Title: Protein content of nuclear lysates from human MUTZ3 AML cells expressing a 4x PLASS control construct (1 to 183 of 5505)

MUTZ3 is a human acute myeloid leukemia cell line with a 3q26/MECOM rearrangement. It is grown in medium with fetal calf serum and conditioned medium from the 5637 bladder carcinoma line, which supplies growth factors. These cells carried a doxycycline-inducible 4x PLASS sequence, a control that does not bind CTBP corepressors. The nuclear lysates analysed here were the input material for EVI1 immunoprecipitations.

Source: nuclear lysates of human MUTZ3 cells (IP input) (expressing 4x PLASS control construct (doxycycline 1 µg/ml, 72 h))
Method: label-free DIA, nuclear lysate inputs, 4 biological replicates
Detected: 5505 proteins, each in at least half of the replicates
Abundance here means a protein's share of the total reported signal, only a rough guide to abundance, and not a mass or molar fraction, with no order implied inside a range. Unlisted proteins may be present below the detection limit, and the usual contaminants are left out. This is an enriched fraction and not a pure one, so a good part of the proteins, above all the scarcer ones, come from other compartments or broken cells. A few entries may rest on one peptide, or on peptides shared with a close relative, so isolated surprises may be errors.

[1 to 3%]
{"gene": "ACTB", "description": "Actin, cytoplasmic 1", "known_location": "cytoplasm and cytoskeleton"}
{"gene": "EEF1A1", "description": "Elongation factor 1-alpha 1", "known_location": "cytoplasm and nucleus"}
{"gene": "HNRNPA2B1", "description": "Heterogeneous nuclear ribonucleoproteins A2/B1", "known_location": "nucleus and nucleoplasm"}
{"gene": "HNRNPK", "description": "Heterogeneous nuclear ribonucleoprotein K", "known_location": "cytoplasm and nucleus"}
{"gene": "NONO", "description": "Non-POU domain-containing octamer-binding protein", "known_location": "nucleus and nucleolus"}
{"gene": "NPM1", "description": "Nucleophosmin", "known_location": "nucleus and nucleolus"}
{"gene": "PRDX1", "description": "Peroxiredoxin-1", "known_location": "cytoplasm and melanosome"}

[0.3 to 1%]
{"gene_name": "API5", "protein_name": "Apoptosis inhibitor 5", "known_location": "nucleus and cytoplasm"}
{"gene_name": "ATP5F1A", "protein_name": "ATP synthase F(1) complex subunit alpha, mitochondrial", "known_location": "mitochondrion and cell membrane"}
{"gene_name": "ATP5F1B", "protein_name": "ATP synthase F(1) complex subunit beta, mitochondrial", "known_location": "mitochondrion"}
{"gene_name": "BUB3", "protein_name": "Mitotic checkpoint protein BUB3", "known_location": "nucleus and chromosome"}
{"gene_name": "DDX39B", "protein_name": "Spliceosome RNA helicase DDX39B", "known_location": "nucleus and cytoplasm"}
{"gene_name": "GAPDH", "protein_name": "Glyceraldehyde-3-phosphate dehydrogenase", "known_location": "cytoplasm and cytosol"}
{"gene_name": "H1-3", "protein_name": "Histone H1.3", "known_location": "nucleus and chromosome"}
{"gene_name": "H2BC12/H2BC12L/H2BC5/…", "protein_name": "Histone H2B type 1-K", "known_location": "nucleus and chromosome"}
{"gene_name": "H4C1", "protein_name": "Histone H4", "known_location": "nucleus and chromosome"}
{"gene_name": "HMGB2", "protein_name": "High mobility group protein B2", "known_location": "nucleus and chromosome"}
{"gene_name": "HNRNPC", "protein_name": "Heterogeneous nuclear ribonucleoproteins C1/C2", "known_location": "nucleus"}
{"gene_name": "HNRNPD", "protein_name": "Heterogeneous nuclear ribonucleoprotein D0", "known_location": "nucleus and cytoplasm"}
{"gene_name": "HNRNPH1", "protein_name": "Heterogeneous nuclear ribonucleoprotein H", "known_location": "nucleus and nucleoplasm"}
{"gene_name": "MDH2", "protein_name": "Malate dehydrogenase, mitochondrial", "known_location": "mitochondrion"}
{"gene_name": "NCL", "protein_name": "Nucleolin", "known_location": "nucleus and nucleolus"}
{"gene_name": "PARP1", "protein_name": "Poly [ADP-ribose] polymerase 1", "known_location": "chromosome and nucleus"}
{"gene_name": "PPIA", "protein_name": "Peptidyl-prolyl cis-trans isomerase A", "known_location": "cytoplasm and secreted"}
{"gene_name": "RAN", "protein_name": "GTP-binding nuclear protein Ran", "known_location": "nucleus and cytoplasm"}
{"gene_name": "RPS27A", "protein_name": "Ubiquitin-ribosomal protein eS31 fusion protein", "known_location": "cytoplasm and nucleus"}
{"gene_name": "SFPQ", "protein_name": "Splicing factor, proline- and glutamine-rich", "known_location": "nucleus and cytoplasm"}
{"gene_name": "SNRPD3", "protein_name": "Small nuclear ribonucleoprotein Sm D3", "known_location": "cytoplasm and cytosol"}
{"gene_name": "SRSF2", "protein_name": "Serine/arginine-rich splicing factor 2", "known_location": "nucleus and nucleoplasm"}
{"gene_name": "SRSF7", "protein_name": "Serine/arginine-rich splicing factor 7", "known_location": "nucleus and cytoplasm"}
{"gene_name": "SSBP1", "protein_name": "Single-stranded DNA-binding protein, mitochondrial", "known_location": "mitochondrion"}
{"gene_name": "SUB1", "protein_name": "Activated RNA polymerase II transcriptional coactivator p15", "known_location": "nucleus"}
{"gene_name": "TOP1", "protein_name": "DNA topoisomerase 1", "known_location": "nucleus and nucleolus"}
{"gene_name": "TUBA1B", "protein_name": "Tubulin alpha-1B chain", "known_location": "cytoplasm and cytoskeleton"}
{"gene_name": "U2AF2", "protein_name": "Splicing factor U2AF 65 kDa subunit", "known_location": "nucleus"}
{"gene_name": "UQCRQ", "protein_name": "Cytochrome b-c1 complex subunit 8", "known_location": "mitochondrion"}

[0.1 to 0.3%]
{"gene_name": "ACTA1", "protein_name": "Actin, alpha skeletal muscle", "known_location": "cytoplasm and cytoskeleton"}
{"gene_name": "ACTR2", "protein_name": "Actin-related protein 2", "known_location": "cytoplasm and cytoskeleton"}
{"gene_name": "ACTR3", "protein_name": "Actin-related protein 3", "known_location": "cytoplasm and cytoskeleton"}
{"gene_name": "ALDOA", "protein_name": "Fructose-bisphosphate aldolase A", "known_location": "cytoplasm and myofibril"}
{"gene_name": "ALDOC", "protein_name": "Fructose-bisphosphate aldolase C", "known_location": ""}
{"gene_name": "ALYREF", "protein_name": "THO complex subunit 4", "known_location": "nucleus and cytoplasm"}
{"gene_name": "APEX1", "protein_name": "DNA repair nuclease/redox regulator APEX1", "known_location": "nucleus and nucleolus"}
{"gene_name": "ARPC4", "protein_name": "Actin-related protein 2/3 complex subunit 4", "known_location": "cytoplasm and cytoskeleton"}
{"gene_name": "ARPC5", "protein_name": "Actin-related protein 2/3 complex subunit 5", "known_location": "cytoplasm and cytoskeleton"}
{"gene_name": "ATP5ME", "protein_name": "ATP synthase F(0) complex subunit e, mitochondrial", "known_location": "mitochondrion"}
{"gene_name": "BCLAF1", "protein_name": "Bcl-2-associated transcription factor 1", "known_location": "cytoplasm and nucleus"}
{"gene_name": "CALM1/CALM2/CALM3", "protein_name": "Calmodulin-1", "known_location": "cytoplasm and cytoskeleton"}
{"gene_name": "CELF2", "protein_name": "Isoform of O95319, CUGBP Elav-like family member 2", "known_location": ""}
{"gene_name": "CIRBP", "protein_name": "Cold-inducible RNA-binding protein", "known_location": "nucleus and nucleoplasm"}
{"gene_name": "CORO1A", "protein_name": "Coronin-1A", "known_location": "cytoplasm and cytoskeleton"}
{"gene_name": "CPSF6", "protein_name": "Cleavage and polyadenylation specificity factor subunit 6", "known_location": "nucleus and nucleoplasm"}
{"gene_name": "CREB1", "protein_name": "Cyclic AMP-responsive element-binding protein 1", "known_location": "nucleus"}
{"gene_name": "DAZAP1", "protein_name": "DAZ-associated protein 1", "known_location": "cytoplasm and nucleus"}
{"gene_name": "DDX17", "protein_name": "Probable ATP-dependent RNA helicase DDX17", "known_location": "nucleus and nucleolus"}
{"gene_name": "DDX21", "protein_name": "Nucleolar RNA helicase 2", "known_location": "nucleus and nucleolus"}
{"gene_name": "DDX5", "protein_name": "Probable ATP-dependent RNA helicase DDX5", "known_location": "nucleus and nucleolus"}
{"gene_name": "DHX9", "protein_name": "ATP-dependent RNA helicase A", "known_location": "nucleus and nucleoplasm"}
{"gene_name": "DNAJC8", "protein_name": "DnaJ homolog subfamily C member 8", "known_location": "nucleus"}
{"gene_name": "DYNLL1", "protein_name": "Dynein light chain 1, cytoplasmic", "known_location": "cytoplasm and cytoskeleton"}
{"gene_name": "E2F8", "protein_name": "Transcription factor E2F8", "known_location": "nucleus"}
{"gene_name": "EIF5A", "protein_name": "Eukaryotic translation initiation factor 5A-1", "known_location": "cytoplasm and nucleus"}
{"gene_name": "ELAVL1", "protein_name": "ELAV-like protein 1", "known_location": "cytoplasm and nucleus"}
{"gene_name": "ENO1", "protein_name": "Alpha-enolase", "known_location": "cytoplasm and cell membrane"}
{"gene_name": "EZR", "protein_name": "Ezrin", "known_location": "apical cell membrane and cell projection"}
{"gene_name": "FEN1", "protein_name": "Flap endonuclease 1", "known_location": "nucleus and nucleolus"}
{"gene_name": "FUBP1", "protein_name": "Far upstream element-binding protein 1", "known_location": "nucleus"}
{"gene_name": "FUS", "protein_name": "RNA-binding protein FUS", "known_location": "nucleus"}
{"gene_name": "GNAI2", "protein_name": "Guanine nucleotide-binding protein G(i) subunit alpha-2", "known_location": "cytoplasm and cytoskeleton"}
{"gene_name": "GTF2I", "protein_name": "General transcription factor II-I", "known_location": "cytoplasm and nucleus"}
{"gene_name": "H1-2", "protein_name": "Histone H1.2", "known_location": "nucleus and chromosome"}
{"gene_name": "H1-4", "protein_name": "Histone H1.4", "known_location": "nucleus and chromosome"}
{"gene_name": "H1-5", "protein_name": "Histone H1.5", "known_location": "nucleus and chromosome"}
{"gene_name": "H2AC11/H2AC7/H2AC20/…", "protein_name": "Histone H2A type 1", "known_location": "nucleus and chromosome"}
{"gene_name": "H3C1/H3-3A/H3-4/…", "protein_name": "Histone H3.1", "known_location": "nucleus and chromosome"}
{"gene_name": "HDAC1", "protein_name": "Histone deacetylase 1", "known_location": "nucleus"}
{"gene_name": "HMGB3", "protein_name": "High mobility group protein B3", "known_location": "nucleus and chromosome"}
{"gene_name": "HNRNPA0", "protein_name": "Heterogeneous nuclear ribonucleoprotein A0", "known_location": "nucleus"}
{"gene_name": "HNRNPA1", "protein_name": "Heterogeneous nuclear ribonucleoprotein A1", "known_location": "nucleus and cytoplasm"}
{"gene_name": "HNRNPL", "protein_name": "Heterogeneous nuclear ribonucleoprotein L", "known_location": "nucleus and nucleoplasm"}
{"gene_name": "HNRNPM", "protein_name": "Heterogeneous nuclear ribonucleoprotein M", "known_location": "nucleus and nucleolus"}
{"gene_name": "HNRNPR", "protein_name": "Heterogeneous nuclear ribonucleoprotein R", "known_location": "nucleus and microsome"}
{"gene_name": "HNRNPU", "protein_name": "Heterogeneous nuclear ribonucleoprotein U", "known_location": "nucleus and chromosome"}
{"gene_name": "HSPA8", "protein_name": "Heat shock cognate 71 kDa protein", "known_location": "cytoplasm and melanosome"}
{"gene_name": "IFI16", "protein_name": "Gamma-interferon-inducible protein 16", "known_location": "nucleus and cytoplasm"}
{"gene_name": "ILF2", "protein_name": "Interleukin enhancer-binding factor 2", "known_location": "nucleus and nucleolus"}
{"gene_name": "KHDRBS1", "protein_name": "KH domain-containing, RNA-binding, signal transduction-associated protein 1", "known_location": "nucleus and cytoplasm"}
{"gene_name": "LGALS1", "protein_name": "Galectin-1", "known_location": "secreted and extracellular space"}
{"gene_name": "MATR3", "protein_name": "Isoform of P43243, Matrin-3", "known_location": ""}
{"gene_name": "MT-CO2", "protein_name": "Cytochrome c oxidase subunit 2", "known_location": "mitochondrion"}
{"gene_name": "NDUFA5", "protein_name": "NADH dehydrogenase [ubiquinone] 1 alpha subcomplex subunit 5", "known_location": "mitochondrion"}
{"gene_name": "NOP10", "protein_name": "H/ACA ribonucleoprotein complex subunit 3", "known_location": "nucleus and nucleolus"}
{"gene_name": "NUDT21", "protein_name": "Cleavage and polyadenylation specificity factor subunit 5", "known_location": "nucleus and cytoplasm"}
{"gene_name": "PCBP1", "protein_name": "Poly(rC)-binding protein 1", "known_location": "nucleus and cytoplasm"}
{"gene_name": "PCBP2", "protein_name": "Poly(rC)-binding protein 2", "known_location": "nucleus and cytoplasm"}
{"gene_name": "PDIA3", "protein_name": "Protein disulfide-isomerase A3", "known_location": "endoplasmic reticulum and melanosome"}
{"gene_name": "PFN1", "protein_name": "Profilin-1", "known_location": "cytoplasm and cytoskeleton"}
{"gene_name": "PHB1", "protein_name": "Prohibitin 1", "known_location": "mitochondrion and nucleus"}
{"gene_name": "PLK1", "protein_name": "Serine/threonine-protein kinase PLK1", "known_location": "nucleus and chromosome"}
{"gene_name": "PPP1R12A", "protein_name": "Protein phosphatase 1 regulatory subunit 12A", "known_location": "cytoplasm and cytoskeleton"}
{"gene_name": "PRKDC", "protein_name": "DNA-dependent protein kinase catalytic subunit", "known_location": "nucleus and nucleolus"}
{"gene_name": "PRPF19", "protein_name": "Pre-mRNA-processing factor 19", "known_location": "nucleus and nucleoplasm"}
{"gene_name": "PRPF31", "protein_name": "U4/U6 small nuclear ribonucleoprotein Prp31", "known_location": "nucleus and cajal body"}
{"gene_name": "PSIP1", "protein_name": "PC4 and SFRS1-interacting protein", "known_location": "nucleus"}
{"gene_name": "PSPC1", "protein_name": "Paraspeckle component 1", "known_location": "nucleus and nucleolus"}
{"gene_name": "PTMA", "protein_name": "Prothymosin alpha", "known_location": "nucleus"}
{"gene_name": "PTPN6", "protein_name": "Tyrosine-protein phosphatase non-receptor type 6", "known_location": "cytoplasm and nucleus"}
{"gene_name": "PUF60", "protein_name": "Poly(U)-binding-splicing factor PUF60", "known_location": "nucleus"}
{"gene_name": "RBM39", "protein_name": "RNA-binding protein 39", "known_location": "nucleus"}
{"gene_name": "RCC1", "protein_name": "Regulator of chromosome condensation", "known_location": "nucleus and chromosome"}
{"gene_name": "RCC2", "protein_name": "Protein RCC2", "known_location": "nucleus and nucleolus"}
{"gene_name": "RPL22", "protein_name": "Large ribosomal subunit protein eL22", "known_location": "cytoplasm"}
{"gene_name": "SEPTIN11", "protein_name": "Septin-11", "known_location": "cytoplasm and cytoskeleton"}
{"gene_name": "SEPTIN7", "protein_name": "Septin-7", "known_location": "cytoplasm and chromosome"}
{"gene_name": "SET", "protein_name": "Protein SET", "known_location": "cytoplasm and cytosol"}
{"gene_name": "SF3A3", "protein_name": "Splicing factor 3A subunit 3", "known_location": "nucleus"}
{"gene_name": "SF3B2", "protein_name": "Splicing factor 3B subunit 2", "known_location": "nucleus"}
{"gene_name": "SF3B3", "protein_name": "Splicing factor 3B subunit 3", "known_location": "nucleus"}
{"gene_name": "SLC25A3", "protein_name": "Solute carrier family 25 member 3", "known_location": "mitochondrion"}
{"gene_name": "SLC25A4", "protein_name": "ADP/ATP translocase 1", "known_location": "mitochondrion and membrane"}
{"gene_name": "SLC25A5", "protein_name": "ADP/ATP translocase 2", "known_location": "mitochondrion and membrane"}
{"gene_name": "SMARCB1", "protein_name": "SWI/SNF-related matrix-associated actin-dependent regulator of chromatin subfamily B member 1", "known_location": "nucleus"}
{"gene_name": "SNRPA1", "protein_name": "U2 small nuclear ribonucleoprotein A'", "known_location": "nucleus"}
{"gene_name": "SNRPB", "protein_name": "Small nuclear ribonucleoprotein-associated proteins B and B'", "known_location": "cytoplasm and cytosol"}
{"gene_name": "SNRPD1", "protein_name": "Small nuclear ribonucleoprotein Sm D1", "known_location": "cytoplasm and cytosol"}
{"gene_name": "SNRPD2", "protein_name": "Small nuclear ribonucleoprotein Sm D2", "known_location": "cytoplasm and cytosol"}
{"gene_name": "SNRPE", "protein_name": "Small nuclear ribonucleoprotein E", "known_location": "cytoplasm and cytosol"}
{"gene_name": "SNRPF", "protein_name": "Small nuclear ribonucleoprotein F", "known_location": "cytoplasm and cytosol"}
{"gene_name": "SNU13", "protein_name": "NHP2-like protein 1", "known_location": "nucleus and nucleolus"}
{"gene_name": "SRSF1", "protein_name": "Serine/arginine-rich splicing factor 1", "known_location": "cytoplasm and nucleus"}
{"gene_name": "SRSF11", "protein_name": "Serine/arginine-rich splicing factor 11", "known_location": "nucleus"}
{"gene_name": "SSR1", "protein_name": "Translocon-associated protein subunit alpha", "known_location": "endoplasmic reticulum"}
{"gene_name": "SYNCRIP", "protein_name": "Heterogeneous nuclear ribonucleoprotein Q", "known_location": "cytoplasm and microsome"}
{"gene_name": "TAF15", "protein_name": "TATA-binding protein-associated factor 2N", "known_location": "nucleus and cytoplasm"}
{"gene_name": "TMPO", "protein_name": "Isoform of P42166, Lamina-associated polypeptide 2, isoforms beta/gamma", "known_location": ""}
{"gene_name": "TPT1", "protein_name": "Translationally-controlled tumor protein", "known_location": "cytoplasm"}
{"gene_name": "TUBB", "protein_name": "Tubulin beta chain", "known_location": "cytoplasm and cytoskeleton"}
{"gene_name": "U2AF1", "protein_name": "Splicing factor U2AF 35 kDa subunit", "known_location": "nucleus"}
{"gene_name": "VIM", "protein_name": "Vimentin", "known_location": "cytoplasm and cytoskeleton"}
{"gene_name": "XRCC5", "protein_name": "X-ray repair cross-complementing protein 5", "known_location": "nucleus and nucleolus"}
{"gene_name": "XRCC6", "protein_name": "X-ray repair cross-complementing protein 6", "known_location": "nucleus and chromosome"}
{"gene_name": "ZNF207", "protein_name": "BUB3-interacting and GLEBS motif-containing protein ZNF207", "known_location": "nucleus and chromosome"}

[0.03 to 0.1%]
{"gene_name": "ARPC2", "name": "Actin-related protein 2/3 complex subunit 2", "known_location": "cytoplasm and cytoskeleton"}
{"gene_name": "ATP5F1C", "name": "ATP synthase F(1) complex subunit gamma, mitochondrial", "known_location": "mitochondrion"}
{"gene_name": "ATP5MG", "name": "ATP synthase F(0) complex subunit g, mitochondrial", "known_location": "mitochondrion"}
{"gene_name": "ATP5MK", "name": "ATP synthase F(0) complex subunit k, mitochondrial", "known_location": "mitochondrion"}
{"gene_name": "ATP5PB", "name": "ATP synthase peripheral stalk subunit b, mitochondrial", "known_location": "mitochondrion"}
{"gene_name": "C1QBP", "name": "Complement component 1 Q subcomponent-binding protein, mitochondrial", "known_location": "mitochondrion and nucleus"}
{"gene_name": "CYC1", "name": "Cytochrome c1, heme protein, mitochondrial", "known_location": "mitochondrion"}
{"gene_name": "CYCS", "name": "Cytochrome c", "known_location": "mitochondrion"}
{"gene_name": "DDB1", "name": "DNA damage-binding protein 1", "known_location": "cytoplasm and nucleus"}
{"gene_name": "DDX46", "name": "Probable ATP-dependent RNA helicase DDX46", "known_location": "nucleus and cajal body"}
{"gene_name": "DEK", "name": "Protein DEK", "known_location": "nucleus"}
{"gene_name": "DENR", "name": "Density-regulated protein", "known_location": "cytoplasm"}
{"gene_name": "DNMT1", "name": "DNA (cytosine-5)-methyltransferase 1", "known_location": "nucleus"}
{"gene_name": "EEF2", "name": "Elongation factor 2", "known_location": "cytoplasm and nucleus"}
{"gene_name": "EIF4A1", "name": "Eukaryotic initiation factor 4A-I", "known_location": "cytoplasm and perinuclear region"}
{"gene_name": "EIF4H", "name": "Eukaryotic translation initiation factor 4H", "known_location": "cytoplasm and perinuclear region"}
{"gene_name": "FAM98B", "name": "Protein FAM98B", "known_location": "nucleus and cytoplasm"}
{"gene_name": "LRRC59", "name": "Leucine-rich repeat-containing protein 59", "known_location": "microsome membrane and endoplasmic reticulum"}
{"gene_name": "LUC7L2", "name": "Putative RNA-binding protein Luc7-like 2", "known_location": "nucleus and nucleoplasm"}
{"gene_name": "MYBBP1A", "name": "Myb-binding protein 1A", "known_location": "cytoplasm and nucleus"}
{"gene_name": "NHP2", "name": "H/ACA ribonucleoprotein complex subunit 2", "known_location": "nucleus and nucleolus"}
{"gene_name": "NOP58", "name": "Nucleolar protein 58", "known_location": "nucleus and nucleolus"}
{"gene_name": "PGK1", "name": "Phosphoglycerate kinase 1", "known_location": "cytoplasm and cytosol"}
{"gene_name": "RBM25", "name": "RNA-binding protein 25", "known_location": "nucleus and cytoplasm"}
{"gene_name": "RPL27A", "name": "Large ribosomal subunit protein uL15", "known_location": "cytoplasm"}
{"gene_name": "RPS12", "name": "Small ribosomal subunit protein eS12", "known_location": "cytoplasm and nucleus"}
{"gene_name": "RSU1", "name": "Ras suppressor protein 1", "known_location": ""}
{"gene_name": "SEPTIN2", "name": "Septin-2", "known_location": "cytoplasm and cytoskeleton"}
{"gene_name": "SF1", "name": "Splicing factor 1", "known_location": "nucleus"}
{"gene_name": "SGO2", "name": "Shugoshin 2", "known_location": "nucleus and chromosome"}
{"gene_name": "SLC25A6", "name": "ADP/ATP translocase 3", "known_location": "mitochondrion and membrane"}
{"gene_name": "SMC1A", "name": "Structural maintenance of chromosomes protein 1A", "known_location": "nucleus and chromosome"}
{"gene_name": "SMC3", "name": "Structural maintenance of chromosomes protein 3", "known_location": "nucleus and chromosome"}
{"gene_name": "SNRNP70", "name": "U1 small nuclear ribonucleoprotein 70 kDa", "known_location": "nucleus and nucleoplasm"}
{"gene_name": "SNRPA", "name": "U1 small nuclear ribonucleoprotein A", "known_location": "nucleus"}
{"gene_name": "SRP9", "name": "Signal recognition particle 9 kDa protein", "known_location": "cytoplasm"}
{"gene_name": "SRSF3", "name": "Serine/arginine-rich splicing factor 3", "known_location": "nucleus and cytoplasm"}
{"gene_name": "SSRP1", "name": "FACT complex subunit SSRP1", "known_location": "nucleus and nucleolus"}
{"gene_name": "SUMO1", "name": "Small ubiquitin-related modifier 1", "known_location": "nucleus and cytoplasm"}
{"gene_name": "TAGLN2", "name": "Transgelin-2", "known_location": ""}
{"gene_name": "YWHAE", "name": "14-3-3 protein epsilon", "known_location": "nucleus and cytoplasm"}

The most abundant proteins are typical of a nuclear extract: hnRNPs, splicing factors such as SFPQ, NONO and SRSF proteins, nucleophosmin, nucleolin, linker and core histones, and PARP1. Mitochondrial proteins such as ATP synthase subunits, MDH2 and SSBP1 are also prominent, along with cytosolic PRDX1, EEF1A1 and GAPDH. This indicates a crude nuclear fraction with carry-over from other compartments.